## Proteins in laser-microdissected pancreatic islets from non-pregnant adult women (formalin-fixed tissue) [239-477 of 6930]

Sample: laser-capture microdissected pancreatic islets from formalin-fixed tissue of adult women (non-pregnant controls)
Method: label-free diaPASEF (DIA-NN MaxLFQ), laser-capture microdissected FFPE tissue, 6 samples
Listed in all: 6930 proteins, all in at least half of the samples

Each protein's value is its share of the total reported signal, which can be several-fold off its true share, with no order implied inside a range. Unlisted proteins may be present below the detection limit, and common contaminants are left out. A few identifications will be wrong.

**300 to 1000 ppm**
ABAT; ABHD14B; ACAA2; ACADM; ACADVL; ACO2; ACP1; AHCY; AHCYL1; AK1; AK2; AK3; AKR1B1; AKR7A2; ALDH2; AMPD2; AMY2A.
APRT; ARF3/ARF1; ARF4; ARHGAP1; ARPC2; ARPC4; ATP2A2; ATP5F1E/ATP5F1EP2; ATP5ME; ATP5MF; ATP5MG; ATP5PD; ATP5PO; ATP6V0D1; ATP6V1A; ATP6V1B2; ATP6V1G1.
CADPS; CAPN1; CAPNS1; CAPZA1; CBR1; CCT2; CCT3; CCT4; CCT6B; CEL; CELA3B; CFC1; CISD2; CKMT1A; CMPK1; CNDP2; COL18A1.
COL4A1; COPB2; COPG1; COX4I1; COX5A; COX5B; CPA2; CRMP1; CS; CST3; CSTB; CTSB; CTSD; DDAH1; DDT; DDX1; DDX5.
DECR1; DLST; DPP7; DPYSL2; DYNC1H1; DYNC1I2; EEF1B2; EIF3A; EIF4H; EML2; ENO2; ETFB; EZR; FARSB; FKBP3; FLNB; FUBP1.
GATM; GET3; GLO1; GLS; GLUD1; GNAO1; GNAS; GPD1; GSTM2; H2AC4/H2AC25/H2AC6; HADHA; HBA1; HLA-B; HMGB1; HNRNPH1; HNRNPL; HNRNPM.
HSD17B10; HSPG2; HYOU1; IARS1; IGFBP7; IQGAP1; KCTD12; LAMB1; LAMC1; LAMP1; LAMP2; LDHA; LDHB; LMAN1; LMNB2; LUM; MACROH2A2.
MGST2; MIF; MOGS; MTCH2; NANS; NARS1; NDUFA13; NDUFV1; NDUFV2; NME1; NME3; NONO; NPM1; NSF; NUCB2; OTUB1; PA2G4.
PABPC1; PAFAH1B1; PAFAH1B3; PCBD1; PCBP2; PCSK1; PDCD4; PDHA1; PDIA4; PDIA6; PDLIM1; PGAM1; PGD; PGLS; PGM1; PGRMC1; PHB1.
PHB2; PHGDH; PNLIP; PPP2CB; PRKDC; PRPF19; PRSS1; PSAP; PSMA4; PSMB2; PSMB6; PURA; RAB10; RAB2A; RAB5C; RAP1A; RBMX.
RBP4; REG1B; RNH1; RPL13A; RPL15; RPL19; RPL21; RPL29; RPL34; RPL35; RPL35A; RPL7A; RPLP0; RPLP2; RPN2; RPS10; RPS13.
RPS19; RPS20; RPS23; RPS5; RPS6; RRBP1; RTCB; RTN4; SCRN1; SEC22B; SEC23B; SEC31A; SEC61B; SERPINA1; SERPINB1; SERPINB6; SET.
SLC25A1; SLC25A4; SNRNP70; SNRPB; SNRPD3; SPINK1; SPTAN1; SRI; SRSF1; SRSF2; SSBP1; SSR1; SSR4; ST13; STIP1; SURF4; TMED10.
TMED9; TMEM109; TOLLIP; TPD52; TPP1; TUBB3; TXNL1; UBA1; UBE2N; UFL1; UQCRC1; UQCRFS1; VARS1; WDR1; XRCC5; XRCC6; YWHAG.
YWHAZ.